Cd99 protein (Cd99), Rattus norvegicus [B4F7A5]

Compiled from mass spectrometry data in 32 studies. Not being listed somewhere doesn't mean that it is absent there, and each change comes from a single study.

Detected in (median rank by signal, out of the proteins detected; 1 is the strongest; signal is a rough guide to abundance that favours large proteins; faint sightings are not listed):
* bronchoalveolar lavage fluid | no. 210 of 470 (1 study)
* left ventricle | no. 1100 of 5400 (1 study)
* cardiomyocytes | no. 930 of 3500 (2 studies, 240 to 1600)
* right atrium | no. 1200 of 5700 (1 study)
* left atrium | no. 1300 of 5600 (1 study)
* cardiac fibroblasts | no. 920 of 2800 (1 study)
* cerebellar white matter | no. 1300 of 4900 (1 study)
* cerebellum molecular layer | no. 1400 of 5100 (1 study)
* right ventricle | no. 1400 of 5300 (1 study)
* cerebrospinal fluid | no. 660 of 990 (1 study)
* heart | no. 1400 of 4300 (4 studies, 830 to 3300)
* spinal dorsal horn | no. 1000 of 1700 (1 study)
* heart left ventricle | no. 1800 of 3300 (4 studies, 1100 to 2200)
* liver | no. 2300 of 4100 (1 study)
* hippocampus | no. 2600 of 5200 (6 studies, 2100 to 5400)
* cultured neuronal cells | no. 2900 of 6300 (1 study)
* Sertoli cells | no. 2500 of 4400 (1 study)
* nucleus accumbens | no. 3100 of 4600 (1 study)
* INS-1 cells | no. 3500 of 5000 (1 study)
* primitive heart tube | no. 4500 of 7100 (1 study)
* neurointermediate lobe of pituitary | no. 5400 of 7800 (1 study)

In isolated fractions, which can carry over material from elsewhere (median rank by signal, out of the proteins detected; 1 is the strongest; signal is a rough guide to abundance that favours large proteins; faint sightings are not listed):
* liver, microsomes | no. 1400 of 5400 (1 study)

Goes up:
* myocardial infarction vs sham operation, 15 days after operation [heart tissue of rats]: quantified only in MI day 15 (n=3)
* NHE6 knockout vs wild type [hippocampus of 8.5-month-old male rats]: 1.5x (n=7)

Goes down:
* thapsigargin 200 nM (24 h) vs untreated [rat INS-1E insulinoma cells]: 1.6x (n=2)
* 3 days of differentiation vs undifferentiated myoblasts [membrane-enriched fraction of rat L6 myoblast cell line differentiated into myotubes]: 1.5x (n=3)
* 7-day myotubes vs undifferentiated myoblasts [membrane-enriched fraction of rat L6 myoblast cell line differentiated into myotubes]: 2.2x (n=3)

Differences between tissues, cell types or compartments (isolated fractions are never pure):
* cardiac fibroblasts vs cardiomyocytes [Rattus norvegicus]: 2.6x higher (n=3)